HAUS6 – HAUS augmin-like complex subunit 6 in Homo sapiens (entries 1 to 230 of 460)

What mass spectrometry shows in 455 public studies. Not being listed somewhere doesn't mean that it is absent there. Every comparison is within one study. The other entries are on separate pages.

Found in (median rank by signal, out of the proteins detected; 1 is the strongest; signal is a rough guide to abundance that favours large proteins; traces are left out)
- EBC-1 cells: #930 of 7100 (1 study)
- embryoid bodies: #1100 of 7200 (1 study)
- 1321N1 cells: #1600 of 11000 (1 study)
- SNU-C5 cells (Homo sapiens with Escherichia coli): #1600 of 9100 (1 study)
- urothelial cells (Homo sapiens with BK polyomavirus): #1500 of 7500 (1 study)
- urothelial cells: #1500 of 7500 (1 study)
- renal proximal tubular epithelial cells (Homo sapiens with BK polyomavirus): #1500 of 7500 (1 study)
- KBM-7 cells: #1600 of 7500 (1 study)
- renal proximal tubular epithelial cells: #1600 of 7500 (1 study)
- SNU-C5 cells: #1600 of 8000 (1 study)
- tumor pericytes: #1400 of 5600 (1 study)
- D283 Med cells: #2000 of 9600 (1 study)
- soleus muscle: #1500 of 5800 (1 study)
- SNU-423 cells: #1600 of 6600 (1 study)
- RC-K8 cells: #1800 of 7800 (1 study)
- LN-229 cells: #700 of 1100 (1 study)
- T-ALL cells: #1900 of 7500 (1 study)
- JJN-3 cells: #2100 of 8400 (1 study)
- NALM-6 cells: #2100 of 8100 (1 study)
- A549-hACE2 cells (Homo sapiens with Severe acute respiratory syndrome coronavirus 2): #1900 of 6700 (1 study)
- UT-7 cells: #1800 of 5900 (1 study)
- K029A cells: #2000 of 6600 (1 study)
- A549-hACE2 cells: #2000 of 6700 (1 study)
- cancer cell lines: #2000 of 6900 (2 studies, 1100 to 3000)
- LS1034 cells: #2200 of 7900 (1 study)
- Hep3B2.1-7 cells: #2000 of 6600 (1 study)
- foreskin fibroblasts: #2200 of 7200 (1 study)
- NCI-H2030 cells: #1900 of 5600 (2 studies, 820 to 3100)
- GP2d cells: #2000 of 6200 (1 study)
- THP-1 macrophages (Homo sapiens with Vaccinia virus): #2200 of 7200 (1 study)
- HMy2.C1R cells: #2300 of 7700 (1 study)
- NCI-H929 cells: #2500 of 8500 (1 study)
- MEL202 R625G-DEG cells: #2400 of 7900 (1 study)
- LM2 cells: #2300 of 7400 (1 study)
- TIG-3 cells: #2200 of 6700 (1 study)
- SK-MEL-28 cells: #2800 of 11000 (1 study)
- OECM-1 cells: #2200 of 6700 (1 study)
- GSC456 glioblastoma stem cells: #2300 of 7000 (1 study)
- HEL92.1.7 cells: #2100 of 5800 (1 study)
- A549 cells (Homo sapiens with Simian adenovirus Y25 with Severe acute respiratory syndrome coronavirus 2): #2200 of 6400 (1 study)
- Flp-In T-REx 293 cells: #2600 of 8300 (1 study)
- neural stem cells: #2600 of 8400 (2 studies)
- A549 cells (Homo sapiens with Influenza B virus): #2100 of 5300 (1 study)
- KM12 cells: #2200 of 5500 (2 studies)
- RKO cells: #2400 of 6500 (6 studies, 1400 to 3200)
- A-498 cells: #2600 of 7400 (1 study)
- heart left ventricle: #1500 of 2500 (1 study)
- LS180 cells: #3100 of 11000 (1 study)
- Panc 10.05 cells: #2300 of 5500 (1 study)
- Jurkat cells: #2500 of 6700 (10 studies, middle half 2100 to 3200)
- SW1990 cells: #2600 of 7000 (1 study)
- hTERT RPE-1 cells: #2800 of 7800 (2 studies, 2600 to 3000)
- ovarian clear cell carcinoma cells: #2500 of 6100 (1 study)
- OCI-Ly1 cells: #2900 of 7900 (1 study)
- HEK293T cells: #2600 of 6200 (31 studies, middle half 2400 to 3300)
- Burkitt lymphoma tumor: #2300 of 4900 (1 study)
- A375 cells: #2600 of 6100 (11 studies, middle half 2200 to 3000)
- HK-2 cells (Homo sapiens with Severe acute respiratory syndrome coronavirus 2): #2200 of 4300 (1 study)
- K562 cells: #2800 of 7000 (14 studies, middle half 2500 to 4000)
- T cells: #2200 of 4200 (2 studies, 2000 to 2400)
- HEK293A cells: #2200 of 4400 (1 study)
- BT-549 cells: #2900 of 7000 (3 studies, 1500 to 4000)
- OVCAR-8 cells: #2700 of 6300 (2 studies, 1600 to 3900)
- 293T cells (Homo sapiens with Severe acute respiratory syndrome coronavirus 2): #3000 of 7600 (1 study)
- NLF cells: #2100 of 3600 (1 study)
- HT-1080 cells: #3200 of 8500 (2 studies, 3100 to 3300)
- NT2 cells: #2700 of 6100 (2 studies, 1300 to 4100)
- HAP1 cells: #3000 of 7100 (11 studies, middle half 2400 to 3500)
- SCC13 cells: #2300 of 4400 (1 study)
- 293T cells: #3100 of 7600 (1 study)
- induced pluripotent stem cells: #3100 of 7800 (12 studies, middle half 2400 to 3700)
- glioma stem cells: #3300 of 8500 (2 studies, 2900 to 3600)
- NCI-H660 cells: #3500 of 9500 (1 study)
- NB4 cells: #2800 of 6000 (1 study)
- A549 cells (Homo sapiens with Influenza A virus): #3000 of 7100 (4 studies, 2900 to 3400)
- A549 cells: #3000 of 6900 (19 studies, middle half 2400 to 3400)
- 143B cells: #2400 of 4500 (1 study)
- DLD-1 cells: #3400 of 8900 (3 studies, 980 to 4300)
- lymphoma cell lines: #3500 of 9100 (1 study)
- colon cancer cells: #2800 of 6100 (1 study)
- A549-ACE2 cells: #2800 of 5700 (3 studies, 1700 to 3000)
- U-937 cells: #2900 of 6100 (4 studies, 1600 to 3500)
- HEK293 cells: #3100 of 7100 (32 studies, middle half 2400 to 3500)
- KM12L4a cells: #2800 of 5600 (1 study)
- A549-ACE2 cells (Homo sapiens with Severe acute respiratory syndrome coronavirus 2): #2800 of 5700 (3 studies, 1500 to 2900)
- GAMG cells: #3200 of 7400 (1 study)
- KG-1 cells: #2900 of 6000 (1 study)
- HT-29 cells: #3400 of 8300 (4 studies, 810 to 5300)
- A549-ACE2 cells (Homo sapiens with Severe acute respiratory syndrome-related coronavirus): #2900 of 5700 (1 study)
- SEM cells: #3400 of 8100 (1 study)
- LNCaP AI cells: #3100 of 6700 (1 study)
- MDA-MB-468 cells: #4000 of 11000 (1 study)
- UM-UC-3 cells: #2700 of 5200 (1 study)
- Huh7 cells (Homo sapiens with Severe acute respiratory syndrome coronavirus 2): #3300 of 7600 (1 study)
- HFFF-TERT fibroblasts (Homo sapiens with Human betaherpesvirus 5): #3400 of 7800 (1 study)
- Flp-In 293 cells: #3400 of 7700 (1 study)
- BJ-5ta cells: #3100 of 6400 (1 study)
- A549 cells (Homo sapiens with Human adenovirus C serotype 5): #2900 of 5600 (1 study)
- Huh7 cells: #3400 of 7900 (6 studies, 2800 to 4700)
- T-REx-293 cells: #3300 of 7100 (2 studies, 2700 to 3800)
- U251 cells: #3200 of 6600 (2 studies, 3000 to 3300)
- MAST109 cells: #3700 of 8700 (1 study)
- melanoma cells: #3400 of 7400 (1 study)
- HCT116 cells: #3300 of 7000 (14 studies, middle half 2700 to 3900)
- neural progenitor cells: #3400 of 7500 (2 studies, 3100 to 3700)
- TEX cells: #3300 of 6800 (1 study)
- luminal progenitor cells: #3000 of 5800 (1 study)
- MelJuSo cells: #3200 of 6700 (1 study)
- KG-1a cells: #3100 of 6000 (1 study)
- prostate cancer cells: #3900 of 9600 (1 study)
- CHME3 cells: #2500 of 3800 (1 study)
- giant cell tumor of bone cells: #3400 of 7000 (1 study)
- Kasumi-1 cells: #2600 of 4300 (2 studies, 2500 to 2800)
- bladder cancer cell lines: #2800 of 4900 (1 study)
- dermal microvascular endothelial cells: #3200 of 6500 (1 study)
- HaCaT cells (Homo sapiens with Human alphaherpesvirus 1): #3300 of 6600 (1 study)
- mesenchymal stem cells: #3400 of 6900 (2 studies, 2700 to 4000)
- THP-1 cells: #3200 of 6100 (10 studies, middle half 3000 to 3500)
- HFFF2 cells (Homo sapiens with Human betaherpesvirus 5): #3400 of 6800 (1 study)
- Mast97 cells: #3800 of 8700 (1 study)
- KMS-34 cells: #2800 of 4700 (1 study)
- SW480 cells: #3600 of 7900 (5 studies, 3300 to 5200)
- U1 cells (Homo sapiens with Human immunodeficiency virus 1): #3300 of 6400 (1 study)
- 1BR3-hTERT cells: #3500 of 7400 (1 study)
- induced neurons: #3700 of 8100 (2 studies, 2100 to 5300)
- embryonic stem cells: #3500 of 7200 (5 studies, 1800 to 4100)
- Calu-3 cells (Homo sapiens with Severe acute respiratory syndrome coronavirus 2): #3600 of 7400 (1 study)
- LM3 cells: #3000 of 5300 (1 study)
- HL-60 cells: #3100 of 5800 (2 studies, 2400 to 3900)
- AC16 cells: #3300 of 6500 (2 studies, 3000 to 3600)
- MOLT-4 cells: #3100 of 5600 (2 studies, 2900 to 3300)
- RPTEC/TERT1 cells: #2600 of 4000 (1 study)
- HMC3 cells: #3700 of 8100 (2 studies, 3300 to 4200)
- KM12SM cells: #3400 of 6700 (1 study)
- LNCaP cells: #3400 of 6700 (3 studies, 3400 to 4600)
- cervical squamous cell carcinoma cells: #3400 of 6300 (1 study)
- RS4;11 cells: #3200 of 5800 (1 study)
- SH-SY5Y cells: #3800 of 8000 (10 studies, middle half 3400 to 3800)
- Huh7 cells (Homo sapiens with MERS coronavirus): #3500 of 6900 (1 study)
- vertebra bone marrow: #3100 of 5400 (1 study)
- MM6 cells: #3300 of 5900 (1 study)
- PC-3 cells: #3700 of 7500 (5 studies, 2900 to 4600)
- NT2-D1 cells: #3000 of 4800 (1 study)
- glioblastoma cells: #3700 of 7200 (3 studies, 3100 to 5500)
- DU145 cells: #3300 of 6000 (1 study)
- NB1 cells: #4000 of 8300 (2 studies, 3300 to 4600)
- A673 cells: #3400 of 6300 (1 study)
- cultured breast cell line: #3600 of 6900 (1 study)
- cancer-associated fibroblasts: #3500 of 6400 (1 study)
- 22Rv1 cells: #3100 of 5100 (3 studies, 2600 to 3200)
- Ramos cells: #3600 of 6700 (2 studies, 3300 to 3900)
- HEK293 Flp-In cells: #4000 of 8400 (1 study)
- MIA PaCa-2 cells: #3700 of 6900 (4 studies, 2200 to 5400)
- SaOS-2 cells: #3700 of 7000 (1 study)
- Ewing sarcoma cells: #3800 of 7300 (1 study)
- EGI-1 cells: #3400 of 5800 (1 study)
- SK-MEL-2 cells: #3600 of 6600 (1 study)
- H4 cells: #3200 of 5100 (1 study)
- Ishikawa cells: #3700 of 6800 (1 study)
- Ewing sarcoma xenograft tumors (Homo sapiens with Mus musculus): #3400 of 5600 (1 study)
- iPSC-derived neural cells: #4100 of 8300 (1 study)
- SUM159PT cells: #3500 of 6000 (4 studies, 3100 to 3800)
- HEL cells: #3300 of 5500 (1 study)
- VL-17A cells: #3600 of 6100 (1 study)
- iPSC-derived astrocytes (Homo sapiens with JC polyomavirus): #4000 of 7600 (1 study)
- AC16 cells (Homo sapiens with Severe acute respiratory syndrome coronavirus 2): #3000 of 4400 (1 study)
- SK-N-BE(2) cells (Homo sapiens with Human alphaherpesvirus 3): #3400 of 5600 (1 study)
- COR-L24 cells: #4200 of 8500 (1 study)
- hESC-derived organoids: #3900 of 7200 (1 study)
- OCI-AML5 cells: #3500 of 5900 (1 study)
- OCI-AML3 cells: #3300 of 5200 (2 studies, 2800 to 3800)
- iPSC-derived neuronal cells: #4000 of 7600 (1 study)
- LX-2 cells: #3900 of 7300 (2 studies)
- iPSC-derived cardiac cells: #3800 of 6800 (1 study)
- MFM223 and MDA-MB-231 cells: #3800 of 6900 (1 study)
- osteosarcoma cells: #3900 of 7100 (1 study)
- SK-N-BE(2)-C cells: #3200 of 4700 (1 study)
- Mono-Mac-6 cells: #3600 of 6000 (1 study)
- iPSC-derived myoblasts: #3600 of 5700 (1 study)
- KCNR cells: #4400 of 8700 (1 study)
- A375R cells: #3500 of 5600 (1 study)
- OV81.2 cells: #4000 of 7200 (1 study)
- HCCLM3 cells: #3600 of 5800 (1 study)
- A2780 cells: #4100 of 7600 (2 studies, 3900 to 4400)
- SIG-M5 cells: #3600 of 5800 (1 study)
- DKFZ-BT66 cells: #3600 of 5700 (1 study)
- HepG2 cells: #4300 of 8000 (10 studies, middle half 3400 to 4500)
- CD34+ hematopoietic stem/progenitor cells: #4000 of 7000 (1 study)
- HaCaT cells: #4400 of 8400 (3 studies, 3200 to 5500)
- MV4-11 cells: #4000 of 6700 (5 studies, 1400 to 4800)
- SK-N-BE(2) cells: #3600 of 5600 (1 study)
- MD55A3 cells: #4300 of 7700 (1 study)
- LP-1 cells: #4400 of 8100 (1 study)
- trophectoderm-like cells: #4600 of 8600 (1 study)
- OPM-2 cells: #4400 of 8100 (1 study)
- MCF7 cells: #4400 of 8000 (7 studies, 1000 to 5500)
- SKOV3-IP1 cells: #3900 of 6300 (1 study)
- KYSE-270 cells: #4500 of 8300 (1 study)
- HPAC cells: #3900 of 6100 (1 study)
- ARPE-19 cells: #4500 of 8300 (1 study)
- QBI-293 cells: #4100 of 7000 (1 study)
- SNU-387 cells: #4000 of 6300 (2 studies, 3000 to 4900)
- BT-20 cells: #4500 of 8100 (1 study)
- H1299 cells: #4400 of 7500 (2 studies, 4100 to 4600)
- ME-1 cells: #3800 of 5800 (1 study)
- SKM-1 cells: #3900 of 6000 (1 study)
- head and neck squamous cell carcinoma tumor: #4800 of 9200 (1 study)
- ML-2 cells: #3800 of 5800 (1 study)
- MDA-MB-231 cells: #4100 of 6600 (11 studies, middle half 3100 to 4200)
- SW620 cells: #4200 of 6800 (3 studies, 3300 to 4400)
- HFFF-TERT fibroblasts (Homo sapiens with Vaccinia virus): #4200 of 6900 (2 studies, 3400 to 5000)
- kidney tubular epithelial cells: #4900 of 9200 (1 study)
- HFFF-TERT fibroblasts: #4200 of 6900 (2 studies, 3400 to 5100)
- pluripotent stem cells: #3900 of 5600 (1 study)
- Huh7 cells (Homo sapiens with SARS coronavirus): #4100 of 6500 (1 study)
- EA.hy926 cells: #4600 of 7900 (2 studies, 4500 to 4600)
- MCF7 and T47D cells: #4400 of 7400 (1 study)
- MCF10A cells: #4400 of 7300 (3 studies, 3500 to 5000)
- cholangiocytes: #4500 of 7500 (1 study)
- colon organoids: #4500 of 7500 (1 study)
- Hs 578T cells: #3900 of 5600 (2 studies, 3800 to 3900)
- U-87 MG cells: #4500 of 7400 (1 study)
- Merkel cell carcinoma xenograft tumor (Homo sapiens with Mus musculus): #5400 of 11000 (1 study)
- OCI-AML2 cells: #4100 of 6100 (1 study)
- MM.1S cells: #4000 of 5900 (3 studies, 530 to 4200)
- 2-cell embryo: #4100 of 6100 (1 study)
- EOL-1 cells: #4000 of 5900 (1 study)
- germinal vesicle oocytes: #4100 of 6000 (1 study)
- U2OS cells: #4700 of 8000 (5 studies, 3300 to 5600)
- iPSC-derived cardiomyocytes: #5600 of 11000 (1 study)